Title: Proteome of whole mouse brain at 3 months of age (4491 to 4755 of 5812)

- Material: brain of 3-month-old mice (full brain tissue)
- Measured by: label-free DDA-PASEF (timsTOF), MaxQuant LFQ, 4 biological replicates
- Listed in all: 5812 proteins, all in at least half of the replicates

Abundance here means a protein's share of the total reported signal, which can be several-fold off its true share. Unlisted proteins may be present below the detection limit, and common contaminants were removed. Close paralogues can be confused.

4491. Methylmalonic aciduria type A homolog, mitochondrial (Mmaa) [Q8C7H1]; 15 ppm
4492. Putative ATP-dependent RNA helicase DHX57 (Dhx57) [Q6P5D3]; 15 ppm
4493. Lipopolysaccharide-responsive and beige-like anchor protein (Lrba) [Q9ESE1]; 15 ppm
4494. Semaphorin-4B (Sema4b) [Q62179]; 15 ppm
4495. Spermatogenesis-associated protein 2 (Spata2) [Q8K004]; 15 ppm
4496. Nuclear pore complex protein Nup214 (Nup214) [Q80U93]; 15 ppm
4497. Protein C1orf43 homolog (Q8R092); 15 ppm
4498. Thyroid hormone receptor interactor 11 (Trip11) [E9Q512]; 15 ppm
4499. Oxysterol-binding protein-related protein 3 (Osbpl3) [Q9DBS9]; 15 ppm
4500. Eukaryotic translation initiation factor 4E-binding protein 2 (Eif4ebp2) [P70445]; 15 ppm, found in 3 of 4
4501. Probable arginine--tRNA ligase, mitochondrial (Rars2) [Q3U186]; 15 ppm
4502. Dehydrogenase/reductase SDR family member 13 (Dhrs13) [Q5SS80]; 15 ppm
4503. Myosin light chain kinase, smooth muscle (Mylk) [Q6PDN3]; 15 ppm
4504. Iron-responsive element-binding protein 2 (Ireb2) [Q811J3]; 15 ppm, found in 3 of 4
4505. Putative E3 ubiquitin-protein ligase UNKL (Unkl) [Q5FWH2]; 15 ppm
4506. Cap-specific mRNA (nucleoside-2'-O-)-methyltransferase 1 (Cmtr1) [Q9DBC3]; 15 ppm
4507. Forkhead box protein O3 (Foxo3) [Q9WVH4]; 15 ppm, found in 3 of 4
4508. WD repeat-containing protein 81 (Wdr81) [Q5ND34]; 15 ppm
4509. Transmembrane protein 266 (Tmem266) [Q8BZB3]; 15 ppm
4510. Ly6/PLAUR domain-containing protein 1 (Lypd1) [Q8BLC3]; 15 ppm, found in 3 of 4
4511. Nitric oxide synthase-interacting protein (Nosip) [Q9D6T0]; 15 ppm
4512. Protein CLEC16A (Clec16a) [Q80U30]; 15 ppm, found in 3 of 4
4513. Coiled-coil domain-containing protein 85A (Ccdc85a) [Q5SP85]; 15 ppm, found in 3 of 4
4514. Inositol 1,4,5-trisphosphate-gated calcium channel ITPR2 (Itpr2) [Q9Z329]; 15 ppm
4515. Leucine-rich repeat transmembrane neuronal protein 4 (Lrrtm4/Lrrtm3) [Q80XG9]; 15 ppm
4516. Peroxisomal coenzyme A diphosphatase NUDT7 (Nudt7) [Q99P30]; 15 ppm, found in 3 of 4
4517. Calcium-binding protein 39-like (Cab39l) [Q9DB16]; 15 ppm
4518. H1 histone family, member X (H1f10) [Q80ZM5]; 15 ppm
4519. Synaptotagmin-17 (Syt17) [Q920M7]; 15 ppm
4520. Papillary Renal Cell carcinoma (Translocation-associated) (Prcc) [Q9EQC8]; 15 ppm
4521. Glucosamine 6-phosphate N-acetyltransferase (Gnpnat1) [Q9JK38]; 15 ppm
4522. Large ribosomal subunit protein mL41 (Mrpl41) [Q9CQN7]; 15 ppm
4523. Adhesion G protein-coupled receptor A1 (Adgra1) [Q8C4G9]; 15 ppm
4524. Ceramide kinase (Cerk) [Q8K4Q7]; 15 ppm
4525. Mitochondrial tRNA-specific 2-thiouridylase 1 (Trmu) [Q9DAT5]; 15 ppm, found in 3 of 4
4526. E3 ubiquitin-protein ligase RNF34 (Rnf34) [Q99KR6]; 15 ppm
4527. Phosphatidylinositol 4-kinase beta (Pi4kb) [Q8BKC8]; 15 ppm
4528. Testis development-related protein (Tdrp) [Q8C5P7]; 15 ppm
4529. Beta-arrestin-2 (Arrb2) [Q91YI4]; 15 ppm
4530. Ribosome biogenesis protein WDR12 (Wdr12) [Q9JJA4]; 15 ppm
4531. G-patch domain and KOW motifs-containing protein (Gpkow) [Q56A08]; 15 ppm
4532. LIM and senescent cell antigen-like-containing domain protein 1 (Lims1) [Q99JW4]; 15 ppm
4533. Ankyrin repeat domain-containing protein 17 (Ankrd17) [Q99NH0]; 15 ppm
4534. Myotubularin-related protein 13 (Sbf2) [E9PXF8]; 15 ppm
4535. Lymphocyte antigen 6C1 (Ly6c1/Ly6c2) [P0CW02]; 15 ppm
4536. Sterile alpha motif domain-containing protein 14 (Samd14) [Q8K070]; 15 ppm
4537. ARF GTPase-activating protein GIT2 (Git2) [Q9JLQ2]; 15 ppm
4538. Calcium-responsive transactivator (Ss18l1) [Q8BW22]; 15 ppm
4539. Voltage-dependent L-type calcium channel subunit alpha-1C (Cacna1c) [Q01815]; 15 ppm
4540. E3 ubiquitin-protein ligase HACE1 (Hace1) [Q3U0D9]; 15 ppm
4541. Histone deacetylase 4 (Hdac4) [Q6NZM9]; 15 ppm
4542. E3 ubiquitin-protein ligase TTC3 (Ttc3) [O88196]; 15 ppm
4543. RWD domain-containing protein 2A (Rwdd2a) [Q9D9S3]; 15 ppm
4544. UDP-N-acetylhexosamine pyrophosphorylase (Uap1) [Q91YN5]; 15 ppm
4545. P2X purinoceptor 7 (P2rx7) [Q9Z1M0]; 15 ppm
4546. Protein TANC1 (Tanc1) [Q0VGY8]; 15 ppm
4547. Outer kinetochore KNL1 complex subunit ZWINT (Zwint) [Q9CQU5]; 15 ppm
4548. High affinity cAMP-specific and IBMX-insensitive 3',5'-cyclic phosphodiesterase 8B (Pde8b) [E9Q4S1]; 15 ppm
4549. Phosphatidylinositol-3,5-bisphosphate 3-phosphatase MTMR3 (Mtmr3) [Q8K296]; 15 ppm
4550. Vacuolar protein sorting-associated protein 41 homolog (Vps41) [Q5KU39]; 15 ppm
4551. Peroxisomal membrane protein 11B (Pex11b) [Q9Z210]; 15 ppm
4552. Protein phosphatase 1 regulatory inhibitor subunit 16B (Ppp1r16b) [Q8VHQ3]; 14 ppm
4553. Netrin receptor UNC5A (Unc5a) [Q8K1S4]; 14 ppm
4554. Volume-regulated anion channel subunit LRRC8B (Lrrc8b) [Q5DU41]; 14 ppm
4555. Chloride channel protein 2 (Clcn2) [Q9R0A1]; 14 ppm
4556. RUN and FYVE domain-containing protein 1 (Rufy1) [Q8BIJ7]; 14 ppm
4557. Amidophosphoribosyltransferase (Ppat) [Q8CIH9]; 14 ppm
4558. Neuronal tyrosine-phosphorylated phosphoinositide-3-kinase adapter 2 (Nyap2) [Q8BM65]; 14 ppm
4559. Myosin light chain 6B (Myl6b) [Q8CI43]; 14 ppm
4560. Tax1-binding protein 1 homolog (Tax1bp1) [Q3UKC1]; 14 ppm
4561. Transport and Golgi organization protein 1 homolog (Mia3) [Q8BI84]; 14 ppm
4562. Cadherin-10 (Cdh10) [P70408]; 14 ppm
4563. UPF0449 protein C19orf25 homolog (Q9D7E4); 14 ppm
4564. Tubulin gamma-2 chain (Tubg2) [Q8VCK3]; 14 ppm
4565. Leucine-rich repeat-containing protein 20 (Lrrc20) [Q8CI70]; 14 ppm
4566. Cleavage and polyadenylation specificity factor subunit 1 (Cpsf1) [Q9EPU4]; 14 ppm
4567. Activity-dependent neuroprotector homeobox protein (Adnp) [Q9Z103]; 14 ppm
4568. Death domain-containing protein CRADD (Cradd) [O88843]; 14 ppm
4569. Anoctamin-10 (Ano10) [Q8BH79]; 14 ppm
4570. Constitutive coactivator of peroxisome proliferator-activated receptor gamma (Fam120b) [Q6RI63]; 14 ppm
4571. Cleavage and polyadenylation specificity factor subunit 2 (Cpsf2) [O35218]; 14 ppm
4572. High affinity choline transporter 1 (Slc5a7) [Q8BGY9]; 14 ppm
4573. A-kinase anchor protein SPHKAP (Sphkap) [Q6NSW3]; 14 ppm
4574. HECT-type E3 ubiquitin transferase (Herc1) [E9PZP8]; 14 ppm
4575. Enhancer of mRNA-decapping protein 3 (Edc3) [Q8K2D3]; 14 ppm
4576. KICSTOR complex protein kaptin (Kptn) [Q8VCX6]; 14 ppm, found in 3 of 4
4577. Tryptophan 5-hydroxylase 2 (Tph2) [Q8CGV2]; 14 ppm
4578. Calcium-binding and coiled-coil domain-containing protein 1 (Calcoco1) [Q8CGU1]; 14 ppm
4579. Arf-GAP with Rho-GAP domain, ANK repeat and PH domain-containing protein 2 (Arap2) [Q8BZ05]; 14 ppm
4580. Janus kinase and microtubule interacting protein 2 (Jakmip2) [D3YXK0]; 14 ppm, found in 3 of 4
4581. Serine/threonine-protein kinase 16 (Stk16) [O88697]; 14 ppm
4582. CRK SH3-binding GNRP (Rapgef1) [Q3UHC1]; 14 ppm
4583. CDK5 regulatory subunit-associated protein 3 (Cdk5rap3) [Q99LM2]; 14 ppm
4584. Stearoyl-CoA desaturase 2 (Scd2/Scd3/Scd1) [P13011]; 14 ppm
4585. RAS guanyl-releasing protein 1 (Rasgrp1) [Q9Z1S3]; 14 ppm
4586. VPS9 domain-containing protein 1 (Vps9d1) [Q8C190]; 14 ppm
4587. Conserved oligomeric Golgi complex subunit 7 (Cog7) [Q3UM29]; 14 ppm
4588. Rabenosyn-5 (Rbsn) [Q80Y56]; 14 ppm
4589. Exosome complex component 10 (Exosc10) [P56960]; 14 ppm
4590. CUB and sushi domain-containing protein 1 (Csmd1) [Q923L3]; 14 ppm
4591. Chloride channel CLIC-like protein 1 (Clcc1) [Q99LI2]; 14 ppm
4592. Sorting nexin-9 (Snx9) [Q91VH2]; 14 ppm
4593. COMM domain-containing protein 10 (Commd10) [Q8JZY2]; 14 ppm
4594. Translocation protein SEC63 homolog (Sec63) [Q8VHE0]; 14 ppm
4595. Mannosyl-oligosaccharide 1,2-alpha-mannosidase IB (Man1a2) [P39098]; 14 ppm, found in 3 of 4
4596. Ribosomal protein S6 kinase delta-1 (Rps6kc1) [Q8BLK9]; 14 ppm
4597. Ectonucleotide pyrophosphatase/phosphodiesterase family member 5 (Enpp5) [Q9EQG7]; 14 ppm
4598. Purkinje cell protein 4-like protein 1 (Pcp4l1) [Q6W8Q3]; 14 ppm, found in 2 of 4
4599. Metabotropic glutamate receptor 8 (Grm8) [P47743]; 14 ppm
4600. Cationic amino acid transporter 3 (Slc7a3) [P70423]; 14 ppm
4601. Pleckstrin homology domain-containing family A member 6 (Plekha6) [Q7TQG1]; 14 ppm
4602. Zinc finger protein 330 (Znf330) [Q922H9]; 14 ppm
4603. Protein prenyltransferase alpha subunit repeat containing 1 (Ptar1) [A0A494B9V8]; 14 ppm
4604. NHS-like protein 2 (Nhsl2) [B1AXH1]; 14 ppm
4605. A-kinase anchor protein 8-like (Akap8l) [Q9R0L7]; 14 ppm
4606. Protein phosphatase 1 regulatory subunit 14B (Ppp1r14b) [Q62084]; 14 ppm
4607. Peptidyl-prolyl cis-trans isomerase-like 4 (Ppil4) [Q9CXG3]; 14 ppm
4608. Pre-rRNA-processing protein TSR2 homolog (Tsr2) [Q8C8T8]; 14 ppm, found in 2 of 4
4609. Glutathione S-transferase Mu 2 (Gstm2) [P15626]; 14 ppm
4610. Mothers against decapentaplegic homolog 3 (Smad3/Smad2/Smad9) [Q8BUN5]; 14 ppm
4611. Endothelial differentiation-related factor 1 (Edf1) [Q9JMG1]; 14 ppm
4612. Bridge-like lipid transfer protein family member 1 (Bltp1) [A2AAE1]; 14 ppm
4613. Interferon regulatory factor 3 (Irf3) [P70671]; 14 ppm, found in 3 of 4
4614. GMP reductase 2 (Gmpr2) [Q99L27]; 14 ppm
4615. tRNA N6-adenosine threonylcarbamoyltransferase (Osgep) [Q8BWU5]; 14 ppm
4616. ADP-ribosylation factor-related protein 1 (Arfrp1) [Q8BXL7]; 14 ppm, found in 3 of 4
4617. E3 ubiquitin-protein ligase makorin-2 (Mkrn2) [Q9ERV1]; 14 ppm, found in 3 of 4
4618. Phosphatidylinositol 3,4,5-trisphosphate 5-phosphatase 2 (Inppl1) [Q6P549]; 14 ppm
4619. MAP kinase-activated protein kinase 2 (Mapkapk2) [P49138]; 14 ppm, found in 3 of 4
4620. Nuclear RNA export factor 1 (Nxf1) [Q99JX7]; 14 ppm
4621. N-acetylaspartate synthetase (Nat8l) [Q3UGX3]; 14 ppm
4622. cGMP-specific 3',5'-cyclic phosphodiesterase (Pde5a) [Q8CG03]; 14 ppm
4623. E3 ubiquitin-protein ligase UBR2 (Ubr2) [Q6WKZ8]; 14 ppm
4624. N-acyl-phosphatidylethanolamine-hydrolyzing phospholipase D (Napepld) [Q8BH82]; 14 ppm
4625. Serine dehydratase-like (Sdsl) [Q8R238]; 14 ppm
4626. Consortin (Cnst) [Q8CBC4]; 14 ppm
4627. DnaJ homolog subfamily C member 30, mitochondrial (Dnajc30) [P59041]; 14 ppm
4628. eIF5-mimic protein 1 (Bzw2) [Q91VK1]; 14 ppm, found in 3 of 4
4629. Cationic amino acid transporter 2 (Slc7a2) [P18581]; 14 ppm
4630. Lysosomal-trafficking regulator (Lyst) [P97412]; 14 ppm
4631. Growth factor receptor-bound protein 14 (Grb14) [Q9JLM9]; 14 ppm
4632. Cell division cycle protein 23 homolog (Cdc23) [Q8BGZ4]; 14 ppm
4633. CD2 antigen cytoplasmic tail-binding protein 2 (Cd2bp2) [Q9CWK3]; 14 ppm, found in 3 of 4
4634. Cytosolic carboxypeptidase 6 (Agbl4) [Q09LZ8]; 14 ppm
4635. Sorting nexin-7 (Snx7) [Q9CY18]; 14 ppm
4636. Biotin--protein ligase (Hlcs) [Q920N2]; 14 ppm
4637. Oxysterol-binding protein-related protein 11 (Osbpl11) [Q8CI95]; 14 ppm
4638. Heme-binding protein 2 (Hebp2) [Q9WU63]; 14 ppm, found in 3 of 4
4639. Glucocorticoid modulatory element-binding protein 2 (Gmeb2) [P58929]; 14 ppm
4640. Cleavage stimulation factor subunit 3 (Cstf3) [Q99LI7]; 14 ppm
4641. Probable proline--tRNA ligase, mitochondrial (Pars2) [Q8CFI5]; 14 ppm
4642. Conserved oligomeric Golgi complex subunit 8 (Cog8) [Q9JJA2]; 14 ppm
4643. U4/U6 small nuclear ribonucleoprotein Prp4 (Prpf4) [Q9DAW6]; 14 ppm
4644. DNA-directed RNA polymerase II subunit RPB3 (Polr2c) [P97760]; 14 ppm
4645. Tumor necrosis factor alpha-induced protein 8-like protein 3 (Tnfaip8l3) [Q3TBL6]; 14 ppm
4646. Ephrin-B1 (Efnb1) [P52795]; 14 ppm
4647. Ubiquitin carboxyl-terminal hydrolase 32 (Usp32) [F8VPZ3]; 14 ppm
4648. DnaJ homolog subfamily C member 24 (Dnajc24) [Q91ZF0]; 13 ppm
4649. Tryptophan--tRNA ligase, mitochondrial (Wars2) [Q9CYK1]; 13 ppm, found in 3 of 4
4650. Muskelin (Mkln1) [O89050]; 13 ppm
4651. Succinyl-CoA:glutarate CoA-transferase (Sugct) [Q7TNE1]; 13 ppm, found in 3 of 4
4652. Xyloside xylosyltransferase 1 (Xxylt1) [Q3U4G3]; 13 ppm
4653. Methyl-CpG-binding domain protein 3 (Mbd3) [Q9Z2D8]; 13 ppm
4654. StAR-related lipid transfer protein 5 (Stard5) [Q9EPQ7]; 13 ppm
4655. Immunoglobulin superfamily containing leucine-rich repeat protein 2 (Islr2) [Q5RKR3]; 13 ppm, found in 3 of 4
4656. Lactadherin (Mfge8) [P21956]; 13 ppm
4657. High affinity cationic amino acid transporter 1 (Slc7a1) [Q09143]; 13 ppm
4658. Neuroblastoma amplified sequence (Nbas) [E9Q411]; 13 ppm
4659. Nonsense-mediated mRNA decay factor SMG8 (Smg8) [Q8VE18]; 13 ppm
4660. Phosphorylase b kinase gamma catalytic chain, skeletal muscle/heart isoform (Phkg1) [P07934]; 13 ppm
4661. A-kinase anchor protein 9 (Akap9) [Q70FJ1]; 13 ppm
4662. Coiled-coil domain-containing protein 50 (Ccdc50) [Q810U5]; 13 ppm
4663. Leucine-rich repeat-containing protein 75A (Lrrc75a) [Q7TSF4]; 13 ppm
4664. Pantothenate kinase 2, mitochondrial (Pank2) [Q7M753]; 13 ppm
4665. Nucleoporin NUP35 (Nup35) [Q8R4R6]; 13 ppm
4666. Serine/threonine-protein kinase Nek9 (Nek9) [Q8K1R7]; 13 ppm
4667. Ryanodine receptor 3 (Ryr3) [A2AGL3]; 13 ppm
4668. Leucine zipper putative tumor suppressor 3 (Lzts3) [A2AHG0]; 13 ppm
4669. Protein ZNF365 (Znf365) [Q8BG89]; 13 ppm, found in 3 of 4
4670. D-ribitol-5-phosphate cytidylyltransferase (Crppa) [Q5RJG7]; 13 ppm
4671. TBC1 domain family member 5 (Tbc1d5) [Q80XQ2]; 13 ppm
4672. Activin receptor type-1B (Acvr1b) [Q61271]; 13 ppm
4673. Zinc finger CCHC domain-containing protein 8 (Zcchc8) [Q9CYA6]; 13 ppm
4674. Tight junction protein 2 (Tjp2) [Q9Z0U1]; 13 ppm
4675. Protein disulfide isomerase Creld2 (Creld2) [Q9CYA0]; 13 ppm
4676. Importin-13 (Ipo13) [Q8K0C1]; 13 ppm
4677. Retinal dehydrogenase 2 (Aldh1a2) [Q62148]; 13 ppm
4678. U2 small nuclear ribonucleoprotein B'' (Snrpb2) [Q9CQI7]; 13 ppm
4679. Phospholipase D1 (Pld1) [Q9Z280]; 13 ppm
4680. Large ribosomal subunit protein bL9m (Mrpl9) [Q99N94]; 13 ppm
4681. Hemopexin (Hpx) [Q91X72]; 13 ppm
4682. Large ribosomal subunit protein uL11m (Mrpl11) [Q9CQF0]; 13 ppm, found in 3 of 4
4683. GRB2-associated-binding protein 2 (Gab2) [Q9Z1S8]; 13 ppm
4684. GTPase-activating Rap/Ran-GAP domain-like protein 3 (Garnl3) [Q3V0G7]; 13 ppm
4685. 5'-AMP-activated protein kinase subunit beta-1 (Prkab1) [Q9R078]; 13 ppm
4686. Synaptotagmin-6 (Syt6) [Q9R0N8]; 13 ppm
4687. RWD domain-containing protein 4 (Rwdd4) [Q9CPR1]; 13 ppm
4688. Galactosylgalactosylxylosylprotein 3-beta-glucuronosyltransferase 3 (B3gat3) [P58158]; 13 ppm
4689. Splicing factor 45 (Rbm17) [Q8JZX4]; 13 ppm
4690. CCR4-NOT transcription complex subunit 11 (Cnot11) [Q9CWN7]; 13 ppm
4691. GPI-anchor transamidase component PIGT (Pigt) [Q8BXQ2]; 13 ppm
4692. Rho-associated protein kinase 1 (Rock1) [P70335]; 13 ppm
4693. Thioredoxin domain-containing protein 9 (Txndc9) [Q9CQ79]; 13 ppm
4694. Peroxisomal ATPase PEX6 (Pex6) [Q99LC9]; 13 ppm
4695. Cytokine receptor-like factor 3 (Crlf3) [Q9Z2L7]; 13 ppm
4696. Integrin-linked kinase-associated serine/threonine phosphatase 2C (Ilkap) [Q8R0F6]; 13 ppm
4697. F-box only protein 6 (Fbxo6) [Q9QZN4]; 13 ppm
4698. Uridine diphosphate glucose pyrophosphatase NUDT14 (Nudt14) [Q9D142]; 13 ppm
4699. Maspardin (Spg21) [Q9CQC8]; 13 ppm
4700. InaD-like protein (Patj) [Q63ZW7]; 13 ppm, found in 3 of 4
4701. Grancalcin (Gca) [Q8VC88]; 13 ppm
4702. Kinesin-like protein KIF1B (Kif1b) [Q60575]; 13 ppm
4703. Fasciculation and elongation protein zeta-1 (Fez1) [Q8K0X8]; 13 ppm
4704. Glycine receptor subunit beta (Glrb) [P48168]; 13 ppm, found in 2 of 4
4705. Cdc42 effector protein 2 (Cdc42ep2) [Q8JZX9]; 13 ppm
4706. Bifunctional polynucleotide phosphatase/kinase (Pnkp) [Q9JLV6]; 13 ppm
4707. von Willebrand factor A domain-containing protein 5A (AW551984) [Q8BGF0]; 13 ppm
4708. Tyrosine-protein kinase receptor TYRO3 (Tyro3) [P55144]; 13 ppm
4709. Alpha-globin transcription factor CP2 (Tfcp2) [Q9ERA0]; 13 ppm
4710. Retinoblastoma-binding protein 5 (Rbbp5) [Q8BX09]; 13 ppm
4711. Solute carrier family 22 member 17 (Slc22a17) [Q9D9E0]; 13 ppm
4712. Interleukin-6 receptor subunit beta (Il6st) [Q00560]; 13 ppm
4713. MAGUK p55 subfamily member 7 (Mpp7) [Q8BVD5]; 13 ppm
4714. Sister chromatid cohesion protein PDS5 homolog A (Pds5a) [Q6A026]; 13 ppm
4715. Protein dispatched homolog 2 (Disp2) [Q8CIP5]; 13 ppm
4716. Chitobiosyldiphosphodolichol beta-mannosyltransferase (Alg1) [Q921Q3]; 13 ppm
4717. Lysosomal alpha-mannosidase (Man2b1) [O09159]; 13 ppm
4718. Guanine nucleotide exchange factor DBS (Mcf2l) [Q64096]; 13 ppm
4719. Sodium/myo-inositol cotransporter (Slc5a3) [Q9JKZ2]; 13 ppm, found in 3 of 4
4720. Trinucleotide repeat-containing gene 6B protein (Tnrc6b) [Q8BKI2]; 13 ppm
4721. Bromodomain-containing protein 7 (Brd7) [O88665]; 13 ppm
4722. Coiled-coil and C2 domain-containing protein 1B (Cc2d1b) [Q8BRN9]; 13 ppm
4723. ADP-ribosylation factor GTPase-activating protein 3 (Arfgap3) [Q9D8S3]; 13 ppm
4724. Integrin beta-5 (Itgb5) [O70309]; 13 ppm
4725. Peroxisomal N(1)-acetyl-spermine/spermidine oxidase (Paox) [Q8C0L6]; 13 ppm
4726. Thiosulfate sulfurtransferase/rhodanese-like domain-containing protein 3 (Tstd3) [Q9D0B5]; 13 ppm
4727. Cytosolic iron-sulfur assembly component 3 (Ciao3) [Q7TMW6]; 13 ppm
4728. Beta-1,3-glucosyltransferase (B3glct) [Q8BHT6]; 13 ppm, found in 3 of 4
4729. UPF0462 protein C4orf33 homolog (D3Ertd751e) [Q8BGN2]; 13 ppm
4730. Copper homeostasis protein cutC homolog (Cutc) [Q9D8X1]; 13 ppm
4731. SWI/SNF-related matrix-associated actin-dependent regulator of chromatin subfamily A member 5 (Smarca5) [Q91ZW3]; 13 ppm
4732. Proliferating cell nuclear antigen (Pcna) [P17918]; 13 ppm
4733. BBSome complex member BBS7 (Bbs7) [Q8K2G4]; 13 ppm, found in 3 of 4
4734. Beta-1,4-glucuronyltransferase 1 (B4gat1) [Q8BWP8]; 12 ppm
4735. Protein KTI12 homolog (Kti12) [Q9D1R2]; 12 ppm
4736. Coiled-coil domain-containing protein 25 (Ccdc25) [Q78PG9]; 12 ppm
4737. 7SK snRNA methylphosphate capping enzyme (Mepce) [Q8K3A9]; 12 ppm
4738. GRB10-interacting GYF protein 2 (Gigyf2) [Q6Y7W8]; 12 ppm
4739. Tax1-binding protein 3 (Tax1bp3) [Q9DBG9]; 12 ppm, found in 3 of 4
4740. Arf-GAP with coiled-coil, ANK repeat and PH domain-containing protein (Acap3) [Q6NXL5]; 12 ppm
4741. Galactose mutarotase (Galm) [Q8K157]; 12 ppm
4742. Zinc finger MYM-type protein 3 (Zmym3) [Q9JLM4]; 12 ppm
4743. FERM domain-containing protein 4A (Frmd4a) [Q8BIE6]; 12 ppm, found in 3 of 4
4744. Cadherin EGF LAG seven-pass G-type receptor 2 (Celsr2) [Q9R0M0]; 12 ppm
4745. RasGEF domain family, member 1A (Rasgef1a) [A0A0N4SVR5]; 12 ppm
4746. Proenkephalin-B (Pdyn) [O35417]; 12 ppm
4747. Replication protein A 70 kDa DNA-binding subunit (Rpa1) [Q8VEE4]; 12 ppm
4748. Transmembrane protein 254 (Tmem254) [P0DN89]; 12 ppm, found in 2 of 4
4749. Transmembrane and coiled-coil domains protein 1 (Tmcc1) [Q69ZZ6]; 12 ppm
4750. Copine-2 (Cpne2) [P59108]; 12 ppm
4751. Endosomal/lysosomal proton channel TMEM175 (Tmem175) [Q9CXY1]; 12 ppm
4752. Protein Red (Ik) [Q9Z1M8]; 12 ppm
4753. Protein strawberry notch homolog 1 (Sbno1) [Q689Z5]; 12 ppm
4754. Platelet-activating factor acetylhydrolase (Pla2g7) [Q60963]; 12 ppm, found in 3 of 4
4755. Putative monooxygenase p33MONOX (P33monox) [Q9DBN4]; 12 ppm